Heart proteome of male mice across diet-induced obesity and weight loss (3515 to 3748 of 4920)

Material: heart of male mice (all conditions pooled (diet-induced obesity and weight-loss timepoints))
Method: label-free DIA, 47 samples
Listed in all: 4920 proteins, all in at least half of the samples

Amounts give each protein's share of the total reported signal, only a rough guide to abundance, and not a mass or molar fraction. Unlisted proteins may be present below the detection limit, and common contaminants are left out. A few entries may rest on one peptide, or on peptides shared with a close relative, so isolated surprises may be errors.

DnaJ homolog subfamily C member 8 (Dnajc8) [5.7 ppm]
Guanylate cyclase soluble subunit alpha-1 (Gucy1a1) [5.7 ppm]
ATP-dependent RNA helicase DHX30 (Dhx30) [5.7 ppm]
Adenylosuccinate synthetase isozyme 2 (Adss2) [5.7 ppm, found in 46 of 47]
TBC1 domain family member 15 (Tbc1d15) [5.7 ppm]
Nesprin-1 (Syne1) [5.7 ppm]
Guanine nucleotide-binding protein subunit alpha-12 (Gna12) [5.7 ppm]
UDP-N-acetylglucosamine--dolichyl-phosphate N-acetylglucosaminephosphotransferase (Dpagt1) [5.7 ppm, found in 45 of 47]
V-type proton ATPase subunit D (Atp6v1d) [5.7 ppm]
GTPase Era, mitochondrial (Eral1) [5.7 ppm]
Microtubule-associated protein 1S (Map1s) [5.7 ppm]
DDB1- and CUL4-associated factor 6 (Dcaf6) [5.7 ppm, found in 45 of 47]
Protein wntless homolog (Wls) [5.7 ppm, found in 37 of 47]
Aldehyde dehydrogenase family 16 member A1 (Aldh16a1) [5.7 ppm]
Nuclear mitotic apparatus protein 1 (Numa1) [5.7 ppm]
STE20-related kinase adapter protein beta (Stradb) [5.6 ppm]
Fucose mutarotase (Fuom) [5.6 ppm, found in 45 of 47]
Integrin alpha-5 (Itga5) [5.6 ppm]
START domain-containing protein 10 (Stard10) [5.6 ppm, found in 45 of 47]
Mevalonate kinase (Mvk) [5.6 ppm, found in 40 of 47]
3-keto-steroid reductase/17-beta-hydroxysteroid dehydrogenase 7 (Hsd17b7) [5.6 ppm]
Golgin subfamily A member 2 (Golga2) [5.6 ppm]
COMM domain-containing protein 9 (Commd9) [5.6 ppm]
Rho-associated protein kinase 1 (Rock1) [5.6 ppm]
Trafficking protein particle complex subunit 9 (Trappc9) [5.6 ppm]
Protein enabled homolog (Enah) [5.6 ppm]
Dual specificity calcium/calmodulin-dependent 3',5'-cyclic nucleotide phosphodiesterase 1C (Pde1c) [5.6 ppm]
Corticosteroid-binding globulin (Serpina6) [5.6 ppm]
Peptidase inhibitor 16 (Pi16) [5.6 ppm, found in 45 of 47]
Protoheme IX farnesyltransferase, mitochondrial (Cox10) [5.6 ppm]
Secretory carrier-associated membrane protein 1 (Scamp1) [5.6 ppm]
Plasma kallikrein (Klkb1) [5.6 ppm]
Methylcytosine dioxygenase TET1 (Tet1) [5.5 ppm, found in 36 of 47]
Phosphatidylinositol 5-phosphate 4-kinase type-2 gamma (Pip4k2c) [5.5 ppm]
Geranylgeranyl transferase type-1 subunit beta (Pggt1b) [5.5 ppm, found in 46 of 47]
Endoplasmic reticulum-Golgi intermediate compartment protein 1 (Ergic1) [5.5 ppm]
Rho guanine nucleotide exchange factor 2 (Arhgef2) [5.5 ppm]
Ras-related C3 botulinum toxin substrate 2 (Rac2) [5.5 ppm]
Serine protease HTRA1 (Htra1) [5.5 ppm]
Vesicle-associated membrane protein 7 (Vamp7) [5.5 ppm]
Serine/threonine-protein kinase 38-like (Stk38l) [5.5 ppm]
Protein tyrosine phosphatase type IVA 2 (Ptp4a2/Ptp4a1) [5.5 ppm, found in 46 of 47]
Guanylate-binding protein 3 (Gbp3) [5.5 ppm]
Syntaxin-16 (Stx16) [5.5 ppm, found in 46 of 47]
Proteasome subunit beta type-9 (Psmb9) [5.5 ppm, found in 40 of 47]
RAC-beta serine/threonine-protein kinase (Akt2) [5.5 ppm]
RNA-binding protein 20 (Rbm20) [5.5 ppm]
Protein mono-ADP-ribosyltransferase PARP3 (Parp3) [5.5 ppm]
Pancreatic alpha-amylase 2a5 (Amy2a5) [5.5 ppm]
Zinc finger protein 22 (Znf22) [5.5 ppm]
Fibulin-2 (Fbln2) [5.5 ppm, found in 46 of 47]
Coiled-coil domain-containing protein 93 (Ccdc93) [5.5 ppm]
Pre-mRNA-processing factor 40 homolog A (Prpf40a) [5.5 ppm]
ABC-type organic anion transporter ABCA8B (Abca8b) [5.5 ppm, found in 32 of 47]
Metabotropic glutamate receptor 1 (Grm1) [5.5 ppm]
182 kDa tankyrase-1-binding protein (Tnks1bp1) [5.5 ppm]
Amyloid beta precursor like protein 2 (Aplp2) [5.5 ppm]
Rab3 GTPase-activating protein catalytic subunit (Rab3gap1) [5.5 ppm]
Phosphoenolpyruvate carboxykinase [GTP], mitochondrial (Pck2) [5.5 ppm]
Serine/threonine-protein kinase MARK2 (Mark2) [5.5 ppm]
Tyrosine-protein kinase BAZ1B (Baz1b) [5.4 ppm, found in 45 of 47]
Hepatoma-derived growth factor-related protein 2 (Hdgfl2) [5.4 ppm]
Protein odr-4 homolog (Odr4) [5.4 ppm]
Anion exchange protein 3 (Slc4a3) [5.4 ppm]
Biogenesis of lysosome-related organelles complex 1 subunit 1 (Bloc1s1) [5.4 ppm]
Cyclic AMP-responsive element-binding protein 1 (Creb1) [5.4 ppm]
Antiviral innate immune response receptor RIG-I (Rigi) [5.4 ppm]
Vesicle transport through interaction with t-SNAREs homolog 1A (Vti1a) [5.4 ppm]
Procathepsin L (Ctsl) [5.4 ppm, found in 46 of 47]
Phospholipid-transporting ATPase IH (Atp11a) [5.4 ppm]
Protein furry homolog (Fry) [5.4 ppm]
Beta-1-syntrophin (Sntb1) [5.4 ppm]
Splicing regulator ARVCF (Arvcf) [5.4 ppm]
p53 apoptosis effector related to PMP-22 (Perp) [5.4 ppm, found in 36 of 47]
COMM domain-containing protein 6 (Commd6) [5.4 ppm]
Atlastin-1 (Atl1) [5.4 ppm, found in 45 of 47]
2-hydroxyacyl-CoA lyase 2 (Ilvbl) [5.4 ppm]
UDP-glucose 6-dehydrogenase (Ugdh) [5.3 ppm]
Tetratricopeptide repeat protein 1 (Ttc1) [5.3 ppm]
Protein NDRG3 (Ndrg3) [5.3 ppm, found in 38 of 47]
RNA-binding protein 42 (Rbm42) [5.3 ppm]
Beta-mannosidase (Manba) [5.3 ppm]
Cytosolic endo-beta-N-acetylglucosaminidase (Engase) [5.3 ppm, found in 44 of 47]
Biorientation of chromosomes in cell division protein 1 (Bod1) [5.3 ppm, found in 46 of 47]
Transmembrane anterior posterior transformation protein 1 (Tapt1) [5.3 ppm]
E3 ubiquitin-protein ligase RNF185 (Rnf185) [5.3 ppm, found in 41 of 47]
WD repeat, SAM and U-box domain-containing protein 1 (Wdsub1) [5.3 ppm]
Vacuolar protein sorting-associated protein 52 homolog (Vps52) [5.3 ppm, found in 40 of 47]
Dolichyl-diphosphooligosaccharide--protein glycosyltransferase subunit TMEM258 (Tmem258) [5.3 ppm, found in 30 of 47]
Synapsin-2 (Syn2) [5.3 ppm]
Acireductone dioxygenase (Adi1) [5.3 ppm]
von Willebrand factor (Vwf) [5.3 ppm]
Regulatory-associated protein of mTOR (Rptor) [5.3 ppm]
FSD1-like protein (Fsd1l) [5.3 ppm]
Protein S100-A8 (S100a8) [5.3 ppm]
RWD domain-containing protein 4 (Rwdd4) [5.3 ppm]
Thiopurine S-methyltransferase (Tpmt) [5.3 ppm]
AN1-type zinc finger protein 6 (Zfand6) [5.3 ppm]
dCTP pyrophosphatase 1 (Dctpp1) [5.3 ppm]
Trafficking protein particle complex subunit 10 (Trappc10) [5.3 ppm]
SWI/SNF-related matrix-associated actin-dependent regulator of chromatin subfamily A member 5 (Smarca5) [5.3 ppm]
Periostin (Postn) [5.2 ppm]
Integrin-linked kinase-associated serine/threonine phosphatase 2C (Ilkap) [5.2 ppm]
Protein Hikeshi (Hikeshi) [5.2 ppm]
H/ACA ribonucleoprotein complex subunit 2 (Nhp2) [5.2 ppm]
D-2-hydroxyglutarate dehydrogenase, mitochondrial (D2hgdh) [5.2 ppm, found in 42 of 47]
Transforming growth factor beta-1-induced transcript 1 protein (Tgfb1i1) [5.2 ppm]
Dual E2 ubiquitin-conjugating enzyme/E3 ubiquitin-protein ligase BIRC6 (Birc6) [5.2 ppm]
Phosphoribosyl pyrophosphate synthase-associated protein 2 (Prpsap2) [5.2 ppm]
4-hydroxyphenylpyruvate dioxygenase-like protein (Hpdl) [5.2 ppm, found in 46 of 47]
Upstream-binding protein 1 (Ubp1) [5.2 ppm, found in 45 of 47]
Sodium-coupled neutral amino acid symporter 2 (Slc38a2) [5.2 ppm, found in 39 of 47]
Replication protein A 14 kDa subunit (Rpa3) [5.2 ppm, found in 41 of 47]
E3 ubiquitin-protein ligase TRIP12 (Trip12) [5.2 ppm]
Exocyst complex component 7 (Exoc7) [5.2 ppm]
Alanine aminotransferase 2 (Gpt2) [5.2 ppm, found in 44 of 47]
Cell division cycle protein 16 homolog (Cdc16) [5.2 ppm]
Nucleolar RNA helicase 2 (Ddx21) [5.2 ppm]
Quinone oxidoreductase-like protein 2 (Cryzl2) [5.2 ppm]
Thioredoxin domain-containing protein 15 (Txndc15) [5.2 ppm]
LIM domain and actin-binding protein 1 (Lima1) [5.2 ppm]
AKT-interacting protein (Aktip) [5.2 ppm]
Splicing factor 3A subunit 1 (Sf3a1) [5.2 ppm]
Transcription elongation factor SPT5 (Supt5h) [5.1 ppm]
Cytochrome c oxidase subunit 4 isoform 2, mitochondrial (Cox4i2) [5.1 ppm, found in 46 of 47]
COMM domain-containing protein 10 (Commd10) [5.1 ppm]
Plasma alpha-L-fucosidase (Fuca2) [5.1 ppm]
Damage-control phosphatase ARMT1 (Armt1) [5.1 ppm]
ADAMTS-like protein 4 (Adamtsl4) [5.1 ppm, found in 39 of 47]
Sterol 26-hydroxylase, mitochondrial (Cyp27a1) [5.1 ppm]
Sestrin-1 (Sesn1) [5.1 ppm, found in 37 of 47]
H/ACA ribonucleoprotein complex subunit DKC1 (Dkc1) [5.1 ppm]
Heterogeneous nuclear ribonucleoprotein L-like (Hnrnpll) [5.1 ppm]
DnaJ homolog subfamily B member 11 (Dnajb11) [5.1 ppm]
Bcl-2-associated transcription factor 1 (Bclaf1) [5.1 ppm]
Beta-synuclein (Sncb) [5.1 ppm]
Protein S100-G (S100g) [5.1 ppm, found in 38 of 47]
Protein transport protein Sec61 subunit gamma (Sec61g) [5.1 ppm, found in 46 of 47]
Tubulin-specific chaperone C (Tbcc) [5.1 ppm]
Large ribosomal subunit protein mL63 (Mrpl57) [5.1 ppm]
Regulator of microtubule dynamics protein 2 (Rmdn2) [5.1 ppm]
Guanine nucleotide-binding protein G(I)/G(S)/G(T) subunit beta-3 (Gnb3) [5.1 ppm]
Patatin-like phospholipase domain-containing protein 2 (Pnpla2) [5.1 ppm]
Nuclear receptor-binding protein (Nrbp1) [5.1 ppm]
Nuclear pore complex protein Nup155 (Nup155) [5.1 ppm]
Beta-catenin-like protein 1 (Ctnnbl1) [5.1 ppm]
2',5'-phosphodiesterase 12 (Pde12) [5.1 ppm]
Complement component C9 (C9) [5.1 ppm]
PC4 and SFRS1-interacting protein (Psip1) [5.1 ppm]
Conserved oligomeric Golgi complex subunit 1 (Cog1) [5 ppm]
Protein argonaute-3 (Ago3) [5 ppm]
Serine/threonine-protein kinase N1 (Pkn1) [5 ppm]
Conserved oligomeric Golgi complex subunit 5 (Cog5) [5 ppm]
Rho family-interacting cell polarization regulator 1 (Ripor1) [5 ppm]
Interferon-inducible double-stranded RNA-dependent protein kinase activator A (Prkra) [5 ppm]
Protein Red (Ik) [5 ppm]
Conserved oligomeric Golgi complex subunit 7 (Cog7) [5 ppm]
Guanidinoacetate N-methyltransferase (Gamt) [5 ppm, found in 39 of 47]
Cytochrome P450 20A1 (Cyp20a1) [5 ppm]
Vacuolar protein sorting-associated protein 26C (Vps26c) [5 ppm]
Succinate dehydrogenase assembly factor 4, mitochondrial (Sdhaf4) [5 ppm]
Bifunctional 3'-phosphoadenosine 5'-phosphosulfate synthase 2 (Papss2) [5 ppm, found in 42 of 47]
Ig heavy chain V region 6.96 (P18528) [5 ppm, found in 24 of 47]
Multifunctional protein CAD (Cad) [5 ppm]
Neuralized-like protein 2 (Neurl2) [5 ppm]
Ephrin-B3 (Efnb3) [5 ppm]
Mapk-regulated corepressor-interacting protein 1 (Mcrip1) [5 ppm, found in 39 of 47]
E3 ubiquitin-protein ligase RNF13 (Rnf13) [5 ppm, found in 42 of 47]
Uncharacterized protein C4orf54 homolog (E0CYV9) [5 ppm]
Long-chain fatty acid transport protein 2 (Slc27a2) [5 ppm, found in 29 of 47]
Protein fem-1 homolog A-A (Fem1aa) [5 ppm]
Protein-S-isoprenylcysteine O-methyltransferase (Icmt) [5 ppm]
Nitric oxide synthase 3 (Nos3) [5 ppm]
RAF proto-oncogene serine/threonine-protein kinase (Raf1) [5 ppm]
Protein FAM3C (Fam3c) [4.9 ppm]
Peptidyl-glycine alpha-amidating monooxygenase (Pam) [4.9 ppm]
Coxsackievirus and adenovirus receptor homolog (Cxadr) [4.9 ppm]
CKLF-like MARVEL transmembrane domain-containing protein 6 (Cmtm6) [4.9 ppm]
Atypical kinase COQ8B, mitochondrial (Coq8b) [4.9 ppm]
Signal transducing adapter molecule 1 (Stam) [4.9 ppm]
NF-kappa-B essential modulator (Ikbkg) [4.9 ppm]
DNA polymerase subunit gamma-2 (Polg2) [4.9 ppm, found in 35 of 47]
Isopentenyl-diphosphate Delta-isomerase 1 (Idi1) [4.9 ppm, found in 45 of 47]
RNA-binding motif, single-stranded-interacting protein 2 (Rbms2) [4.9 ppm]
TRAF-type zinc finger domain-containing protein 1 (Trafd1) [4.9 ppm, found in 44 of 47]
High mobility group nucleosome-binding domain-containing protein 3 (Hmgn3) [4.9 ppm, found in 44 of 47]
SWI/SNF-related matrix-associated actin-dependent regulator of chromatin subfamily A member 4 (Smarca4) [4.9 ppm]
Tetratricopeptide repeat protein 39B (Ttc39b) [4.9 ppm]
Bifunctional methylenetetrahydrofolate dehydrogenase/cyclohydrolase 2, mitochondrial (Mthfd2l) [4.9 ppm]
Dynein light chain Tctex-type 1 (Dynlt1) [4.9 ppm]
TRIO and F-actin-binding protein (Triobp) [4.9 ppm, found in 42 of 47]
DDRGK domain-containing protein 1 (Ddrgk1) [4.9 ppm, found in 46 of 47]
Adenomatous polyposis coli protein (Apc) [4.9 ppm]
Leucine-rich single-pass membrane protein 1 (Lsmem1) [4.9 ppm]
Charged multivesicular body protein 1a (Chmp1a) [4.9 ppm]
Protein deacetylase HDAC6 (Hdac6) [4.9 ppm]
Glutamine amidotransferase-like class 1 domain-containing protein 1 (Gatd1) [4.9 ppm]
Serine/threonine-protein kinase SIK3 (Sik3) [4.9 ppm]
Membrane-bound acylglycerophosphatidylinositol O-acyltransferase MBOAT7 (Mboat7) [4.8 ppm]
RUN and FYVE domain-containing protein 1 (Rufy1) [4.8 ppm]
Fatty acid-binding protein, liver (Fabp1) [4.8 ppm, found in 42 of 47]
Inter-alpha-trypsin inhibitor heavy chain H5 (Itih5) [4.8 ppm]
Rabankyrin-5 (Ankfy1) [4.8 ppm]
Lys-63-specific deubiquitinase BRCC36 (Brcc3) [4.8 ppm]
AP-3 complex subunit sigma-1 (Ap3s1) [4.8 ppm]
Equilibrative nucleobase transporter 1 (Slc43a3) [4.8 ppm]
Integrin alpha-V (Itgav) [4.8 ppm]
Myeloid cell nuclear differentiation antigen-like protein (Mndal) [4.8 ppm]
Serine/threonine-protein phosphatase 6 regulatory subunit 2 (Ppp6r2) [4.8 ppm]
Myosin-IIIb (Myo3b) [4.8 ppm, found in 45 of 47]
Myeloid-associated differentiation marker-like protein 2 (Myadml2) [4.8 ppm, found in 38 of 47]
3-ketoacyl-CoA thiolase B, peroxisomal (Acaa1b) [4.8 ppm, found in 28 of 47]
Regulator of microtubule dynamics protein 3 (Rmdn3) [4.8 ppm]
Lysosomal thioesterase PPT2 (Ppt2) [4.8 ppm, found in 42 of 47]
Protein dpy-30 homolog (Dpy30) [4.8 ppm, found in 45 of 47]
cGMP-inhibited 3',5'-cyclic phosphodiesterase 3A (Pde3a) [4.8 ppm]
Serine/threonine-protein kinase 25 (Stk25) [4.8 ppm, found in 42 of 47]
Transcription elongation regulator 1 (Tcerg1) [4.8 ppm]
NF-kappa-B inhibitor-interacting Ras-like protein 2 (Nkiras2) [4.7 ppm, found in 46 of 47]
Oxidation resistance protein 1 (Oxr1) [4.7 ppm]
Ig kappa chain V-II region 7S34.1 (P01630) [4.7 ppm, found in 30 of 47]
Single-pass membrane and coiled-coil domain-containing protein 1 (Smco1) [4.7 ppm, found in 46 of 47]
Switch-associated protein 70 (Swap70) [4.7 ppm]
ARF GTPase-activating protein GIT2 (Git2) [4.7 ppm]
Tyrosine-protein kinase JAK1 (Jak1) [4.7 ppm]
Speckle targeted PIP5K1A-regulated poly(A) polymerase (Tut1) [4.7 ppm, found in 36 of 47]
Solute carrier organic anion transporter family member 3A1 (Slco3a1) [4.7 ppm]
Unconventional myosin-Ib (Myo1b) [4.7 ppm]
Nuclear pore complex protein Nup160 (Nup160) [4.7 ppm]
Cell cycle progression protein 1 (Ccpg1) [4.7 ppm, found in 46 of 47]
Tubulin beta-4A chain (Tubb4a) [4.7 ppm]
Syntaxin-18 (Stx18) [4.7 ppm]
TATA box-binding protein-associated factor RNA polymerase I subunit A (Taf1a) [4.7 ppm, found in 33 of 47]
E3 ubiquitin-protein ligase NHLRC1 (Nhlrc1) [4.7 ppm, found in 44 of 47]